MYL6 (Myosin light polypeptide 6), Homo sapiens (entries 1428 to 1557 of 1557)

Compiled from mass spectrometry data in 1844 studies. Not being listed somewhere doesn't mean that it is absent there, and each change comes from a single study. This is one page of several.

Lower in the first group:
- human induced pluripotent stem cells 201B7 vs human dermal fibroblasts HDF1388 in culture; iPSC 201B7 vs parental dermal fibroblasts: 2x (n=3)
- human KOLF2.1J iPSCs differentiated into neurons in culture; day 3 of neuronal differentiation vs undifferentiated iPSCs: 1.7x (n=5)
- human KOLF2.1J iPSCs differentiated into neurons in culture; day 7 of neuronal differentiation vs undifferentiated iPSCs: 2.1x (n=5)
- human KOLF2.1J iPSCs differentiated into neurons in culture; day 14 of neuronal differentiation vs undifferentiated iPSCs: 1.6x (n=5)
- human KOLF2.1J iPSCs differentiated into neurons in culture; day 21 of neuronal differentiation vs undifferentiated iPSCs: 1.7x (n=5)
- human KOLF2.1J iPSCs differentiated into neurons in culture; day 28 of neuronal differentiation vs undifferentiated iPSCs: 3.9x (n=5)
- human Ff-I01 iPSCs differentiated into hepatocyte-like cells in 2D culture; day 4 of differentiation vs day 0 iPSCs: 1.3x (n=2)
- human Ff-I01 iPSCs differentiated into hepatocyte-like cells in 2D culture; day 7 of differentiation vs day 0 iPSCs: 2x (n=3)
- human Ff-I01 iPSCs differentiated into hepatocyte-like cells in 2D culture; day 9 of differentiation vs day 0 iPSCs: 1.4x (n=3)
- human K029A melanoma cells; chronic BRAF-inhibitor resistant vs parental, both DMSO-treated: 1.4x (n=3)
- lysosomes isolated by Lyso-IP from human K562 CRISPRi cells (total lysosomal extract); ATP6V1E1 knockdown vs non-targeting control: 2.2x (n=3)
- immortalized human KM155C25 skeletal muscle satellite cells; differentiation day 3 (72 h) vs proliferating myoblasts (day -1): 1.7x (n=3)
- immortalized human KM155C25 skeletal muscle satellite cells; differentiation day 4 (96 h) vs proliferating myoblasts (day -1): 2.1x (n=3)
- human LNCaP prostate cancer cells vs human RWPE-1 benign prostate epithelial cells; LNCaP prostate cancer cells vs benign RWPE-1 cells, both in MEM: 1.7x (n=3)
- human MDA-MB-231 breast cancer cells; BMH-21 (18 h) vs untreated: 1.5x (n=5)
- human MO3.13 oligodendroglial cell line; PMA (96 h) vs untreated: 2x (n=3)
- extracellular vesicles secreted by human MOLM-14 acute myeloid leukemia cells; 100 nM crenolanib vs DMSO control: 1.8x (n=3)
- extracellular vesicles secreted by human MOLM-14 acute myeloid leukemia cells; 10 nM crenolanib plus 50 nM HPI-1 vs DMSO control: 1.9x (n=3)
- surface proteins of human monocyte-derived macrophages differentiated in culture from CD14+ blood monocytes; interferon gamma (M1 polarisation) vs M-CSF-only control: 4.9x (n=2)
- human ReNcell neural stem cells differentiated into neurons; day 18 vs day 0 of neuronal induction, 2D culture: 1.5x (n=2)
- human ReNcell neural stem cells differentiated into neurons; day 8 vs day 0 of neuronal induction, 3D culture: 1.4x (n=2)
- human ReNcell neural stem cells differentiated into neurons; day 18 vs day 0 of neuronal induction, 3D culture: 1.6x (n=2)
- saliva of adult women; Sjögren's disease vs healthy controls: 3.2x (n=19)
- human SH-SY5Y neuroblastoma cells; retinoic acid in 10% FBS for 6 days vs undifferentiated: 1.6x (n=3)
- full-thickness skin biopsies from leg wounds of healthy older adults; 2 days after wounding vs 1 day after wounding: 1.3x (n=14)
- full-thickness skin biopsies from leg wounds of healthy older adults; 7 days after wounding vs 1 day after wounding: 1.4x (n=14)
- skin tape strips from adults with moderate-to-severe atopic dermatitis, abrocitinib arm; abrocitinib 4 weeks vs before treatment, lesional skin: 1.9x (n=11)
- human SKOV3-IP1 ovarian cancer cells; 500 nM decitabine vs untreated: 1.8x (n=3)
- human SW620 colorectal adenocarcinoma cells; Pladienolide B (1.5 nM, 48 h) vs untreated: 1.4x (n=3)
- tear fluid collected on Schirmer strips from human adults; Sjögren's syndrome dry eye vs healthy subjects: 2.5x (n=6)
- human U-2 OS osteosarcoma cells; CPSF6 knockdown vs non-silencing control, both at 39 °C: 1.6x (n=4)
- human WaGa Merkel cell carcinoma cells; TA shRNA knockdown vs no knockdown, both with doxycycline for 9 days: 1.8x (n=3)
- human WaGa Merkel cell carcinoma cells; TA shRNA knockdown vs wild type (10 days): 1.6x (n=3)

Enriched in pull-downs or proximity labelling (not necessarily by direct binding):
- streptavidin pull-downs of biotinylated proteins from CD9-knockout human A549 lung epithelial cells; CD9-TurboID vs cytosolic TurboID, 30 min biotin: 5x (n=3)
- streptavidin pull-downs of biotinylated proteins from CD9-knockout human A549 lung epithelial cells; CD9-TurboID vs cytosolic TurboID, 60 min biotin: 3.9x (n=3)
- StcE E447D mucin pull-downs from human Capan-2 pancreatic cancer cell lysate vs human Capan-2 pancreatic cancer cell lysate; StcE E447D pull-down vs unenriched lysate: 47x (n=3)
- GFP-Trap pull-downs from human HEK-293 T-REx Flp-In cells; GFP-METTL9 pull-down vs GFP alone: 16x (n=3)
- streptavidin pull-downs of biotinylated proteins from human HEK293 Flp-In T-REx cells carrying BirA*-FLAG-HDLBP; BirA*-FLAG-HDLBP induced (doxycycline) vs uninduced, both with biotin: quantified only in HDLBP BioID (n=2)
- anti-Strep pull-downs from human HEK293 Flp-In T-REx cells inducibly expressing SH-tagged bait; SH-SZT2 pull-down (starved) vs SH-GFP pull-down: quantified only in SZT2 starved (n=6)
- streptavidin pull-downs of biotinylated proteins from human HEK293 Flp-In T-REx cells expressing FLAG-TurboID constructs; RNPS1 RRM-TurboID vs NLS-TurboID control: 2.3x (n=4)
- anti-FLAG pull-downs from human HEK293 cells; COX4-FLAG pull-down vs untagged control: 2.1x (n=3)
- APEX2 proximity-labelling streptavidin pull-downs from human HEK293 Flp-In T-REx cells; APEX2-ULK1 vs APEX2 alone, both with FIP200 siRNA: 2.8x (n=3)
- human HEK293T cells, nucleus proximity-labeling samples; BmTyr with Cu labeling vs untransfected: quantified only in BmTyr Cu (n=3)
- endogenous immunoprecipitations from human HEK293T cells; RBBP5 IP vs IgG control IP: quantified only in RBBP5 IP (n=3)
- anti-FLAG pull-downs from human HEK293T cells transfected with FLAG-tagged YARS1 vs anti-FLAG pull-downs from human HEK293T cells transfected with FLAG tag only; FLAG-YARS1 pull-down vs FLAG tag alone: 2.1x (n=3)
- immunoprecipitates from human HEK293T cells; anti-GFP vs anti-IgG pull-down, cells expressing GFP: 3.7x (n=3)
- immunoprecipitates from human HEK293T cells; anti-GFP vs anti-IgG pull-down, cells expressing mRFP-Q74 and GFP: 2.3x (n=3)
- immunoprecipitates from human HEK293T cells; anti-GFP vs anti-IgG pull-down, cells expressing mRFP-Q74 and GFP-SPP: 2.4x (n=3)
- anti-FLAG pull-downs from human HEK293T cells expressing dCas9 and a CXCR4-targeting gRNA; MCP-HSF1-VIRF2 pull-down vs unfused MCP pull-down: 2.6x (n=4)
- anti-FLAG pull-downs from human HEK293T cells expressing dCas9 and a CXCR4-targeting gRNA; MCP-VIRF2-HSF1 pull-down vs unfused MCP pull-down: 3.4x (n=4)
- anti-FLAG pull-downs from human HEK293T cells expressing dCas9 and a CXCR4-targeting gRNA; MCP-MLLx3-HSF1 pull-down vs unfused MCP pull-down: 6x (n=4)
- anti-FLAG pull-downs from human HEK293T cells expressing dCas9 and a CXCR4-targeting gRNA; MCP-HSF1-BEL1 pull-down vs unfused MCP pull-down: 2.8x (n=4); this study has 4 more such comparisons
- WEL028 probe streptavidin pull-downs from human HL-60 cells differentiated towards macrophages with PMA (16 nM, 48 h); WEL028 (1 µM, 48 h) probe pull-down vs DMSO vehicle, FES S700C knock-in: quantified only in S700C WEL028 (n=3)
- anti-GFP pull-downs from hTERT-immortalized human umbilical vein endothelial cells; Cdc42-GFP pull-down vs GFP alone, infected with Neisseria meningitidis: 11x (n=3, technical repeats)
- anti-FLAG pull-downs from human umbilical vein endothelial cells (HUVECs) transduced with adenovirus; FLAG-TAZ S89A pull-down vs GFP control pull-down: 3.6x (n=3)
- immunoprecipitates from human LM MEL45 melanoma cells; anti-EZH2 pull-down vs IgG control: quantified only in EZH2 IP (n=3)
- anti-V5 pull-downs from human MEG-01 megakaryoblastic cells; V5-FLI1 wild-type pull-down vs untransduced cells: 2.3x (n=4)
- anti-MFN2 immunoprecipitations from human MShef11 embryonic stem cells vs anti-IgG control immunoprecipitations from human MShef11 embryonic stem cells; MFN2 pull-down vs IgG control pull-down, in wild-type cells: 6.2x (n=3)
- anti-IgG, anti-CXXC1 and anti-SETD1 immunoprecipitations from human multiple myeloma cells; CXXC1 pull-down vs IgG control: 4.4x (n=4)
- StcE E447D mucin pull-downs from human OVCAR-3 ovarian cancer cell lysate vs human OVCAR-3 ovarian cancer cell lysate; StcE E447D pull-down vs unenriched lysate: 170x (n=3)
- streptavidin pull-downs of glycan-crosslinked ligand-receptor complexes from human pancreatic stellate cells (PSC line); PLAU pull-down vs BSA control: 2x (n=3)
- streptavidin pull-downs from patient-derived glioblastoma culture U3017MG; surface-biotinylated capture vs control capture, hypoxia: 14x (n=3)
- anti-FLAG pull-downs from human RCC4 cells; Flag-VHL pull-down vs control pull-down: 3.1x (n=3)
- streptavidin pull-downs of biotinylated proteins from human RKO cells expressing TurboID-TRIM52 vs streptavidin pull-downs of biotinylated proteins from human RKO cells expressing TurboID-EGFP; TurboID-TRIM52 pull-down vs TurboID-EGFP pull-down, both untreated: 2.4x (n=3)
- StcE E447D mucin pull-downs from human SK-BR-3 breast cancer cell lysate vs human SK-BR-3 breast cancer cell lysate; StcE E447D pull-down vs unenriched lysate: 12x (n=3)
- nucleic acid affinity pull-downs from lysates of human THP-1 cells; poly(I:C) vs poly(C): 10x (n=4)
- anti-GFP pull-downs from human THP-1 monocytic cells; hnRNPM-GFP pull-down vs GFP alone: 4x (n=4)
- BioID proximity-labelled proteins from human T-REx HEK293 cells; NS2A BioID vs negative control: 4.6x (n=3)
- BioID proximity-labelled proteins from human T-REx HEK293 cells; NS2B BioID vs negative control: 3.5x (n=4)
- streptavidin pull-downs of biotinylated proteins from human U-2 OS cells expressing TurboID-RPA2-mCherry-Cry2 vs streptavidin pull-downs of biotinylated proteins from human U-2 OS cells expressing TurboID-mCherry-Cry2; TurboID-RPA2 with blue light vs TurboID-mCherry-Cry2 with blue light: 2.2x (n=6, technical repeats)
- pull-downs from lysates of BRCA1-corrected human UWB1.289 ovarian cancer cells; MXP probe pull-down vs negative-control probe MXP-NC: quantified only in Corrected MXP (n=2)

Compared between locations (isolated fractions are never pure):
- Homo sapiens; embryonal carcinoma cells vs foreskin fibroblasts: 2.2x lower (n=3)
- Homo sapiens A549 cells; late vs early endosomes, infected without amphotericin B: 1.6x lower (n=3)
- Homo sapiens extracellular vesicles; adipocyte-fraction EVs vs stromal vascular fraction EVs: 3.7x lower (n=11)
- Homo sapiens; primary adipocytes vs stromal vascular fraction: 1.6x lower (n=7)
- guanidine-HCl extracts of thoracic aortic aneurysm tissue from patients; anion exchange early peak vs protein extract: 9.3x higher (n=3)
- guanidine-HCl extracts of thoracic aortic aneurysm tissue from patients; anion exchange late peak vs early peak: 10x lower (n=3)
- guanidine-HCl extracts of thoracic aortic aneurysm tissue from patients; heparin cation exchange peak vs protein extract: 5x lower (n=4)
- Homo sapiens ascites; EV-rich SEC fraction vs bulk protein SEC fraction: 5.6x higher (n=12)
- Homo sapiens culture medium; CAF secretome vs colorectal cancer cell secretome: 1.4x higher (n=9)
- Homo sapiens; cancer-associated fibroblasts vs cancer cell lines: 4.1x higher (n=3)
- Homo sapiens cardiac progenitor cells extracellular vesicles; P2 subpopulation vs unfractionated bulk sEVs: 1.9x lower (n=4)
- Homo sapiens cardiac progenitor cells extracellular vesicles; P3 subpopulation vs unfractionated bulk sEVs: 1.8x lower (n=4)
- small extracellular vesicles from human cardiac progenitor cell cultures, SEC-separated; P1 vs P2 subpopulation: 1.5x higher (n=4)
- Homo sapiens CD4+ T cells; nucleus vs cytosol, resting cells: 3.6x lower (n=3)
- Homo sapiens CD4+ T cells; membrane/organelle fraction vs cytosol, resting cells: 2.9x lower (n=3)
- Homo sapiens; CD8+ T cells vs B cells: 1.6x higher (n=4)
- Homo sapiens; artery vs adjacent parenchyma, non-demented control: 6.4x higher (n=4)
- cortical brain tissue of healthy adult humans; isolated cerebral vessels vs bulk cortical tissue: 4.1x higher (n=4)
- conditioned medium of human DiFi colorectal cancer cells grown in a 3D hollow-fiber bioreactor; non-vesicular fraction vs small EVs: 4.9x higher (n=4)
- Homo sapiens; embryonic stem cells vs foreskin fibroblasts: 2x lower (n=3)
- Homo sapiens; fibroblasts vs embryonic stem cells: 1.7x higher (n=3)
- laser-capture microdissected formalin-fixed lung tissue from humans; fibroblastic foci vs IPF alveoli: 1.5x higher (n=12)
- Homo sapiens; fibroblasts vs iPSCs: 3.2x higher (n=3)
- Homo sapiens; foreskin fibroblasts vs H9 embryonic stem cells: 2.3x higher (n=3)
- Homo sapiens; foreskin fibroblasts vs HS980 embryonic stem cells: 2x higher (n=3)
- Homo sapiens foreskin fibroblasts; nuclear vs cytoplasmic fraction, mock-infected: 6.2x higher (n=3)
- Homo sapiens; tumor cell regions vs cancer-associated fibroblast regions: 7.3x lower (n=3)
- Homo sapiens HEK293 cells; plasma membrane vs whole cell lysate: 7.7x higher (n=3)
- human HEK293T cells expressing cleavable epitope-tagged REEP5; microsomes vs cell lysate: 1.6x lower (n=3)
- Homo sapiens; hepatic stellate cells vs hepatocytes: 3.6x higher (n=3)
- Homo sapiens; HepG2 cells vs PH5CH hepatocytes: 10x lower (n=3)
- Homo sapiens; HT-29 cells vs iPSCs: 1.4x higher (n=3)
- Homo sapiens; HUVECs vs iPSCs: 4.8x higher (n=3)
- Homo sapiens; hiPS cells vs HEK293 cells, both carrying inducible KRAB-dCas9: 1.6x higher (n=3)
- extracellular vesicles from conditioned medium of human Jurkat cells; 100,000 g pellet vs 10,000 g pellet: 1.7x lower (n=3)
- Homo sapiens; KURAMOCHI vs OVSAHO cells: 2.5x higher (n=6)
- Homo sapiens; KURAMOCHI vs NIHOVCAR3 cells: 2.7x higher (n=6)
- Homo sapiens; KURAMOCHI vs CAOV3 cells: 1.8x higher (n=6)
- Homo sapiens; low-density vs normal-density neutrophils, both from G-CSF-treated donors: 2x lower (n=6)
- laser-microdissected formalin-fixed paraffin-embedded lung sections from people with idiopathic pulmonary fibrosis; blood vessels vs alveoli: 5.1x higher (n=3)
- extracellular vesicles from human MDA-MB-231 breast cancer cells; MoVes vs small EVs: 7.1x higher (n=3)
- Homo sapiens extracellular vesicles; MDA-MB-453 exosomes vs MCF7 exosomes: 4.4x higher (n=4)
- serum-free conditioned medium of human MRC5 lung fibroblasts; extracellular vesicle fraction vs soluble factor fraction: 2.8x lower (n=5)
- human neural stem cells; nucleus vs whole cell input: 2.1x higher (n=4)
- Homo sapiens; hSYN1::dTomato+ neurons vs SOX2::EGFP+ progenitors at day 90: 1.6x lower (n=3)
- Homo sapiens; stroma vs tumor epithelium: 2.6x higher (n=15)
- Homo sapiens; PC3 vs 22RV1 cells, both vehicle controls in full medium: 1.8x lower (n=2)
- Homo sapiens prefrontal cortex; large EVs vs small EVs, both from non-demented controls: 8x lower (n=3, technical repeats)
- Homo sapiens; skull vs vertebra: 1.5x lower (n=15)
- Homo sapiens; tumor cell compartment vs stroma compartment, primary tumor: 3.5x lower (n=12)
- human SW480 colorectal cancer cells; small extracellular vesicles vs cell lysate: 2.9x higher (n=3)
- human SW480 colorectal cancer cells; large extracellular vesicles vs cell lysate: 3x higher (n=3)
- human SW480 colorectal cancer cells; small membrane-bound remnants vs cell lysate: 2.3x higher (n=3)
- human SW620 colorectal cancer cells; small extracellular vesicles vs cell lysate: 4.3x higher (n=3)
- human SW620 colorectal cancer cells; large extracellular vesicles vs cell lysate: 4.8x higher (n=3)
- human SW620 colorectal cancer cells; small membrane-bound remnants vs cell lysate: 3.1x higher (n=3)
- Homo sapiens; fibroblast-like synoviocytes vs mesenchymal stromal cells: 2.4x lower (n=5)
- Homo sapiens trophectoderm stem cells; extruded nanovesicles vs whole cell lysate: 1.8x higher (n=5)

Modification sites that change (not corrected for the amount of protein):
- S57 phosphorylation (P60660): human RPE1 epithelial cells; DYRK1B-SFB overexpression (doxycycline, 36 h) vs DYRK1B control line: 1.6x lower (n=2)